Title: Liver proteome of Ldlr-deficient mice after 3 months on chow (rows 1–231 of 2082)

Ldlr-deficient mice are used to study atherosclerosis, and the liver is central to their lipoprotein metabolism. These livers came from individual Ldlr-deficient mice fed regular chow for 3 months. Whole tissue was analysed by label-free mass spectrometry.

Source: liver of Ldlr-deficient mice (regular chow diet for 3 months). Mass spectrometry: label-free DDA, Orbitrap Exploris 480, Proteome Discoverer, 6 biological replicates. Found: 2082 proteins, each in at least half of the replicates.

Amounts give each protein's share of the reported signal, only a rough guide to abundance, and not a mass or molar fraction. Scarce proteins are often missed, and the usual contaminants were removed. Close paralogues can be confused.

Cps1 (Carbamoyl-phosphate synthase [ammonia], mitochondrial) [Q8C196]: 9.8%; Gstp1 (Glutathione S-transferase P 1) [P19157]: 2.6%; Ca3 (Carbonic anhydrase 3) [P16015]: 1.8%; Ass1 (Argininosuccinate synthase) [P16460]: 1.5%; Gstm1 (Glutathione S-transferase Mu 1) [P10649]: 1.5%; Bhmt (Betaine--homocysteine S-methyltransferase 1) [O35490]: 1.5%; Atp5f1b (ATP synthase F(1) complex catalytic subunit beta, mitochondrial) [P56480]: 1.4%; Gsta3 (Glutathione S-transferase A3) [P30115]: 1.2%; Actb (Actin, cytoplasmic 1) [P60710]: 1.1%; Glud1 (Glutamate dehydrogenase 1, mitochondrial) [P26443]: 1.1%; Aldob (Fructose-bisphosphate aldolase B) [Q91Y97]: 0.99%; Acaa2 (3-ketoacyl-CoA thiolase, mitochondrial) [Q8BWT1]: 0.93%.
Ahcy (Adenosylhomocysteinase) [P50247]: 0.92%; Aldh1l1 (Cytosolic 10-formyltetrahydrofolate dehydrogenase) [Q8R0Y6]: 0.89%; Adh1 (Alcohol dehydrogenase 1) [P00329]: 0.88%; Aldh1a1 (Aldehyde dehydrogenase 1A1) [P24549]: 0.87%; Fabp1 (Fatty acid-binding protein, liver) [P12710]: 0.86%; Selenbp2 (Selenium-binding protein 2) [A0A0R4J135]: 0.86%; Cat (Catalase) [P24270]: 0.8%; Scp2 (Sterol carrier protein 2) [P32020]: 0.8%; Hmgcs2 (Hydroxymethylglutaryl-CoA synthase, mitochondrial) [P54869]: 0.79%; Gapdh (Glyceraldehyde-3-phosphate dehydrogenase) [P16858]: 0.77%; Prdx1 (Peroxiredoxin-1) [P35700]: 0.77%; Aldh2 (Aldehyde dehydrogenase, mitochondrial) [P47738]: 0.7%.
Hspa5 (Endoplasmic reticulum chaperone BiP) [P20029]: 0.69%; Arg1 (Arginase-1) [Q61176]: 0.66%; Otc (Ornithine transcarbamylase, mitochondrial) [P11725]: 0.66%; Akr1c6 (Estradiol 17 beta-dehydrogenase 5) [P70694]: 0.61%; P4hb (Protein disulfide-isomerase) [P09103]: 0.6%; Eef1a1 (Elongation factor 1-alpha 1) [P10126]: 0.59%; Pcx (Pyruvate carboxylase) [G5E8R3]: 0.59%; Hspa8 (Heat shock cognate 71 kDa protein) [P63017]: 0.58%; Got2 (Aspartate aminotransferase, mitochondrial) [P05202]: 0.53%; Hspd1 (60 kDa heat shock protein, mitochondrial) [P63038]: 0.52%; Rgn (Regucalcin) [Q64374]: 0.51%; Eno1 (Alpha-enolase) [P17182]: 0.49%.
Hsp90b1 (Endoplasmin) [P08113]: 0.48%; Gnmt (Glycine N-methyltransferase) [Q9QXF8]: 0.47%; Ces1d (Carboxylesterase 1D) [Q8VCT4]: 0.45%; Acox1 (Peroxisomal acyl-coenzyme A oxidase 1) [Q9R0H0]: 0.43%; Ugt2b5 (UDP-glucuronosyltransferase) [Q8K169]: 0.43%; Pygl (Glycogen phosphorylase, liver form) [Q9ET01]: 0.41%; Fbp1 (Fructose-1,6-bisphosphatase 1) [Q9QXD6]: 0.41%; Ppia (Peptidyl-prolyl cis-trans isomerase A) [P17742]: 0.41%; Idh1 (Isocitrate dehydrogenase [NADP] cytoplasmic) [O88844]: 0.41%; Acsl1 (Long-chain-fatty-acid--CoA ligase 1) [D3Z041]: 0.4%; Ephx2 (Bifunctional epoxide hydrolase 2) [P34914]: 0.4%; Sord (Sorbitol dehydrogenase) [Q64442]: 0.4%.
Hsp90ab1 (Heat shock protein HSP 90-beta) [P11499]: 0.39%; Pgk1 (Phosphoglycerate kinase 1) [P09411]: 0.38%; Alb (Albumin) [P07724]: 0.37%; Etfb (Electron transfer flavoprotein subunit beta) [Q9DCW4]: 0.37%; Aldh6a1 (Methylmalonate-semialdehyde/malonate-semialdehyde dehydrogenase [acylating], mitochondrial) [Q9EQ20]: 0.36%; Pdia3 (Protein disulfide-isomerase A3) [P27773]: 0.36%; Etfa (Electron transfer flavoprotein subunit alpha, mitochondrial) [Q99LC5]: 0.35%; Cyb5a (Cytochrome b5) [G5E850]: 0.35%; Ddt (D-dopachrome decarboxylase) [O35215]: 0.35%; Sardh (Sarcosine dehydrogenase, mitochondrial) [Q99LB7]: 0.34%; Hadha (Trifunctional enzyme subunit alpha, mitochondrial) [Q8BMS1]: 0.33%; Mdh2 (Malate dehydrogenase, mitochondrial) [P08249]: 0.33%.
Asl (Argininosuccinate lyase) [Q91YI0]: 0.33%; Dmgdh (Dimethylglycine dehydrogenase, mitochondrial) [Q9DBT9]: 0.32%; Acaa1b (3-ketoacyl-CoA thiolase B, peroxisomal) [Q8VCH0]: 0.31%; Hpd (4-hydroxyphenylpyruvate dioxygenase) [P49429]: 0.31%; Ehhadh (Peroxisomal bifunctional enzyme) [Q9DBM2]: 0.31%; Prdx6 (Peroxiredoxin-6) [Q6GT24]: 0.31%; Fah (Fumarylacetoacetase) [P35505]: 0.31%; Akr1a1 (Aldo-keto reductase family 1 member A1) [Q9JII6]: 0.31%; Hspa9 (Stress-70 protein, mitochondrial) [P38647]: 0.31%; Rida (2-iminobutanoate/2-iminopropanoate deaminase) [P52760]: 0.29%; Tubb4b (Tubulin beta-4B chain) [P68372]: 0.29%; Mat1a (S-adenosylmethionine synthase isoform type-1) [Q91X83]: 0.29%.
Tst (Thiosulfate sulfurtransferase) [P52196]: 0.27%; Ces3a (Carboxylesterase 3A) [Q63880]: 0.27%; Acat1 (Acetyl-CoA acetyltransferase, mitochondrial) [Q8QZT1]: 0.26%; Sdha (Succinate dehydrogenase [ubiquinone] flavoprotein subunit, mitochondrial) [Q8K2B3]: 0.25%; Tkfc (Triokinase/FMN cyclase) [Q8VC30]: 0.25%; Cyp2f2 (Cytochrome P450 2F2) [P33267]: 0.25%; Ldha (L-lactate dehydrogenase A chain) [P06151]: 0.24%; Aass (Alpha-aminoadipic semialdehyde synthase, mitochondrial) [Q99K67]: 0.24%; Hsd17b4 (Peroxisomal multifunctional enzyme type 2) [P51660]: 0.23%; Pah (Phenylalanine-4-hydroxylase) [P16331]: 0.23%; Eef2 (Elongation factor 2) [P58252]: 0.23%; Fasn (Fatty acid synthase) [P19096]: 0.23%.
Aldh4a1 (Delta-1-pyrroline-5-carboxylate dehydrogenase, mitochondrial) [Q8CHT0]: 0.22%; Mtco2 (Cytochrome c oxidase subunit 2) [P00405]: 0.22%; Apoe (Apolipoprotein E) [P08226]: 0.21%; Prdx5 (Peroxiredoxin-5, mitochondrial) [P99029]: 0.21%; Vcp (Transitional endoplasmic reticulum ATPase) [Q01853]: 0.21%; Hspe1 (10 kDa heat shock protein, mitochondrial) [Q64433]: 0.21%; Cyp2e1 (Cytochrome P450 2E1) [Q05421]: 0.2%; Atp5po (ATP synthase peripheral stalk subunit OSCP, mitochondrial) [Q9DB20]: 0.2%; Uox (Uricase) [P25688]: 0.2%; Tkt (Transketolase) [P40142]: 0.2%; Ephx1 (Epoxide hydrolase) [E9PWK1]: 0.19%; Mdh1 (Malate dehydrogenase, cytoplasmic) [P14152]: 0.19%.
Ces1f (Carboxylesterase 1F) [Q91WU0]: 0.19%; Cox4i1 (Cytochrome c oxidase subunit 4 isoform 1, mitochondrial) [P19783]: 0.19%; Tpi1 (Triosephosphate isomerase) [P17751]: 0.19%; Cyp3a11 (Cytochrome P450 3A11) [Q64459]: 0.19%; Cyp2c29 (Cytochrome P450 2C29) [Q64458]: 0.19%; Cyp2d26 (Cytochrome P450) [A0A0R4IZY2]: 0.19%; Slc25a13 (Electrogenic aspartate/glutamate antiporter SLC25A13, mitochondrial) [Q9QXX4]: 0.19%; Aldh7a1 (Alpha-aminoadipic semialdehyde dehydrogenase) [Q9DBF1]: 0.18%; Sod1 (Superoxide dismutase [Cu-Zn]) [P08228]: 0.18%; Dbi (Acyl-CoA-binding protein) [P31786]: 0.18%; Aco1 (Cytoplasmic aconitate hydratase) [P28271]: 0.18%; Hadhb (Trifunctional enzyme subunit beta, mitochondrial) [Q99JY0]: 0.18%.
Decr1 (2,4-dienoyl-CoA reductase [(3E)-enoyl-CoA-producing], mitochondrial) [Q9CQ62]: 0.18%; Lap3 (Cytosol aminopeptidase) [Q9CPY7]: 0.17%; Gpx1 (Glutathione peroxidase 1) [P11352]: 0.17%; Slc25a5 (ADP/ATP translocase 2) [P51881]: 0.17%; Cox5a (Cytochrome c oxidase subunit 5A, mitochondrial) [P12787]: 0.16%; Haao (3-hydroxyanthranilate 3,4-dioxygenase) [Q78JT3]: 0.16%; Cth (Cystathionine gamma-lyase) [Q8VCN5]: 0.16%; Acadm (Medium-chain specific acyl-CoA dehydrogenase, mitochondrial) [P45952]: 0.16%; Pgrmc1 (Membrane-associated progesterone receptor component 1) [O55022]: 0.16%; Pgm1 (Phosphoglucomutase-1) [Q9D0F9]: 0.16%; Ugt1a1 (UDP-glucuronosyltransferase 1A1) [Q63886]: 0.16%; Ugdh (UDP-glucose 6-dehydrogenase) [O70475]: 0.15%.
Oat (Ornithine aminotransferase, mitochondrial) [P29758]: 0.15%; Fmo5 (Flavin-containing monooxygenase 5) [P97872]: 0.15%; Aox3 (Aldehyde oxidase 3) [G3X982]: 0.15%; Mthfd1 (C-1-tetrahydrofolate synthase, cytoplasmic) [Q922D8]: 0.15%; Ces2a (Pyrethroid hydrolase Ces2a) [Q8QZR3]: 0.15%; Uqcrc1 (Cytochrome b-c1 complex subunit 1, mitochondrial) [Q9CZ13]: 0.15%; Ces2e (Pyrethroid hydrolase Ces2e) [Q8BK48]: 0.14%; Acsm1 (Acyl-coenzyme A synthetase ACSM1, mitochondrial) [Q91VA0]: 0.14%; Glo1 (Lactoylglutathione lyase) [Q9CPU0]: 0.13%; Tmt1b (Thiol S-methyltransferase TMT1B) [Q9DD20]: 0.13%; Rpl7 (Large ribosomal subunit protein uL30) [P14148]: 0.13%; Acadl (Long-chain specific acyl-CoA dehydrogenase, mitochondrial) [A0A0R4J083]: 0.13%.
Aco2 (Aconitate hydratase, mitochondrial) [Q99KI0]: 0.13%; Ftcd (Formimidoyltransferase-cyclodeaminase) [Q91XD4]: 0.13%; Sec14l2 (SEC14-like protein 2) [Q99J08]: 0.13%; Uqcrc2 (Cytochrome b-c1 complex subunit 2, mitochondrial) [Q9DB77]: 0.13%; Myh9 (Myosin-9) [Q8VDD5]: 0.13%; Cyp2c50 (Cytochrome P450 2C50) [Q91X77]: 0.13%; Nme2 (Nucleoside diphosphate kinase B) [Q01768]: 0.13%; Akr1c14 (3-alpha-hydroxysteroid dehydrogenase type 1) [Q91WT7]: 0.12%; Tuba1b (Tubulin alpha-1B chain) [P05213]: 0.12%; Hsd17b10 (17beta-hydroxysteroid dehydrogenase type 10/short chain L-3-hydroxyacyl-CoA dehydrogenase) [Q99N15]: 0.12%; Phb2 (Prohibitin-2) [O35129]: 0.12%; Phb1 (Prohibitin 1) [P67778]: 0.12%.
Cyp1a2 (Cytochrome P450 1A2) [P00186]: 0.12%; Fh (Fumarate hydratase, mitochondrial) [P97807]: 0.12%; Rpsa (Small ribosomal subunit protein uS2) [P14206]: 0.12%; H2bc18 (Histone H2B type 2-B) [Q64525]: 0.12%; Acad9 (Complex I assembly factor ACAD9, mitochondrial) [Q8JZN5]: 0.12%; Slc27a2 (Long-chain fatty acid transport protein 2) [O35488]: 0.12%; Rpl6 (Large ribosomal subunit protein eL6) [P47911]: 0.12%; Acads (Short-chain specific acyl-CoA dehydrogenase, mitochondrial) [Q07417]: 0.12%; Eci1 (Enoyl-CoA delta isomerase 1, mitochondrial) [P42125]: 0.12%; Got1 (Aspartate aminotransferase, cytoplasmic) [P05201]: 0.12%; Suclg2 (Succinate--CoA ligase [GDP-forming] subunit beta, mitochondrial) [Q9Z2I8]: 0.12%; Acta1 (Actin, alpha skeletal muscle) [P68134]: 0.12%.
Snd1 (Staphylococcal nuclease domain-containing protein 1) [Q78PY7]: 0.12%; Rps18 (Small ribosomal subunit protein uS13) [P62270]: 0.12%; Acly (ATP-citrate synthase) [Q3V117]: 0.12%; Echs1 (Enoyl-CoA hydratase, mitochondrial) [Q8BH95]: 0.12%; Glul (Glutamine synthetase) [P15105]: 0.12%; Hadh (Hydroxyacyl-coenzyme A dehydrogenase, mitochondrial) [Q61425]: 0.12%; Acat3 (Acetyl-Coenzyme A acetyltransferase 3) [Q80X81]: 0.11%; Aldh8a1 (2-aminomuconic semialdehyde dehydrogenase) [Q8BH00]: 0.11%; Ugp2 (UTP--glucose-1-phosphate uridylyltransferase) [Q91ZJ5]: 0.11%; Hal (Histidine ammonia-lyase) [P35492]: 0.11%; Ivd (Isovaleryl-CoA dehydrogenase, mitochondrial) [Q9JHI5]: 0.11%; Calr (Calreticulin) [P14211]: 0.11%.
Tf (Serotransferrin) [Q921I1]: 0.11%; Cyb5r3 (NADH-cytochrome b5 reductase 3) [Q9DCN2]: 0.11%; Rpn1 (Dolichyl-diphosphooligosaccharide--protein glycosyltransferase subunit 1) [Q91YQ5]: 0.11%; Anxa5 (Annexin A5) [P48036]: 0.11%; Rps13 (Small ribosomal subunit protein uS15) [P62301]: 0.11%; Vdac1 (Non-selective voltage-gated ion channel VDAC1) [Q60932]: 0.11%; Gcdh (Glutaryl-CoA dehydrogenase, mitochondrial) [A0A0A0MQ68]: 0.11%; Ppib (Peptidyl-prolyl cis-trans isomerase B) [P24369]: 0.11%; Cyp2d10 (Cytochrome P450 2D10) [P24456]: 0.1%; Bdh1 (D-beta-hydroxybutyrate dehydrogenase, mitochondrial) [Q80XN0]: 0.1%; Apoa1 (Apolipoprotein A-I) [Q00623]: 0.1%; Aldh9a1 (4-trimethylaminobutyraldehyde dehydrogenase) [Q9JLJ2]: 0.1%.
Gstm3 (Glutathione S-transferase Mu 3) [P19639]: 0.1%; Gpd1 (Glycerol-3-phosphate dehydrogenase) [E0CXN5]: 0.1%; Cltc (Clathrin heavy chain 1) [Q68FD5]: 0.1%; Mccc1 (Methylcrotonoyl-CoA carboxylase subunit alpha, mitochondrial) [Q99MR8]: 0.099%; Atp5pd (ATP synthase peripheral stalk subunit d, mitochondrial) [Q9DCX2]: 0.099%; Agl (4-alpha-glucanotransferase) [F8VPN4]: 0.098%; Rps19 (Small ribosomal subunit protein eS19) [Q9CZX8]: 0.097%; Idh2 (Isocitrate dehydrogenase [NADP], mitochondrial) [P54071]: 0.097%; Pbld2 (Phenazine biosynthesis-like domain-containing protein 2) [Q9CXN7]: 0.097%; Acadvl (Very long-chain specific acyl-CoA dehydrogenase, mitochondrial) [P50544]: 0.097%; Pdia6 (Protein disulfide-isomerase A6) [Q3TML0]: 0.097%; Pdia4 (Protein disulfide-isomerase A4) [A0A0R4J0Z1]: 0.096%.
Por (NADPH--cytochrome P450 reductase) [P37040]: 0.096%; Rrbp1 (Ribosome-binding protein 1) [A2AVJ7]: 0.096%; Abhd14b (Protein ABHD14B) [E9QN99]: 0.095%; Rpl13 (Large ribosomal subunit protein eL13) [P47963]: 0.095%; Aadac (Arylacetamide deacetylase) [Q99PG0]: 0.094%; Aifm1 (Apoptosis-inducing factor 1, mitochondrial) [B1AU25]: 0.094%; Atp5mf (ATP synthase F(0) complex subunit f, mitochondrial) [P56135]: 0.093%; Cox6c (Cytochrome c oxidase subunit 6C) [Q9CPQ1]: 0.093%; Ugt2b36 (UDP-glucuronosyltransferase) [Q3UEP4]: 0.092%; Actn4 (Alpha-actinin-4) [A0A1L1SV25]: 0.091%; Rps8 (Small ribosomal subunit protein eS8) [P62242]: 0.09%; Mttp (Microsomal triglyceride transfer protein large subunit) [O08601]: 0.09%.
Pklr (Pyruvate kinase) [E9Q509]: 0.089%; Cpt2 (Carnitine O-palmitoyltransferase 2, mitochondrial) [P52825]: 0.089%; Rps6 (Small ribosomal subunit protein eS6) [P62754]: 0.089%; Sult2a8 (Sulfotransferase 2A8) [Q8BGL3]: 0.089%; Rpl7a (Large ribosomal subunit protein eL8) [P12970]: 0.089%; Eif4a1 (Eukaryotic initiation factor 4A-I) [P60843]: 0.087%; Csad (Cysteine sulfinic acid decarboxylase) [Q9DBE0]: 0.086%; Adh5 (Alcohol dehydrogenase class-3) [P28474]: 0.086%; Rdh7 (Retinol dehydrogenase 7) [O88451]: 0.086%; Ppa1 (Inorganic pyrophosphatase) [Q9D819]: 0.085%; Rps16 (Small ribosomal subunit protein uS9) [P14131]: 0.085%; Uroc1 (Imidazolonepropionate hydrolase) [Q3UEL5]: 0.084%.
Qdpr (Dihydropteridine reductase) [Q8BVI4]: 0.084%; Rps4x (Small ribosomal subunit protein eS4) [P62702]: 0.083%; Krt18 (Keratin, type I cytoskeletal 18) [P05784]: 0.083%; Shmt2 (Serine hydroxymethyltransferase, mitochondrial) [Q9CZN7]: 0.083%; Aldh3a2 (Aldehyde dehydrogenase) [B1AV77]: 0.083%; Anxa6 (Annexin) [F8WIT2]: 0.082%; Nipsnap1 (Protein NipSnap homolog 1) [O55125]: 0.082%; Rps3a (Small ribosomal subunit protein eS1) [P97351]: 0.082%; Rps9 (Small ribosomal subunit protein uS4) [Q6ZWN5]: 0.082%; Acsf2 (Medium-chain acyl-CoA ligase ACSF2, mitochondrial) [Q8VCW8]: 0.082%; Hgd (Homogentisate 1,2-dioxygenase) [O09173]: 0.082%; Atp5pb (ATP synthase peripheral stalk subunit b, mitochondrial) [Q9CQQ7]: 0.081%.
Hacl1 (2-hydroxyacyl-CoA lyase 1) [Q9QXE0]: 0.081%; Atp5c1 (ATP synthase subunit gamma) [Q8C2Q8]: 0.08%; Tpm3 (Tropomyosin alpha-3 chain) [P21107]: 0.08%.

Carbamoyl-phosphate synthase 1 leads the list, and argininosuccinate synthase, arginase-1 and ornithine transcarbamylase are also prominent, marking the hepatocyte urea cycle. Glutathione S-transferases, aldehyde dehydrogenases, betaine-homocysteine methyltransferase and fatty acid-binding protein 1 complete a typical mouse liver profile.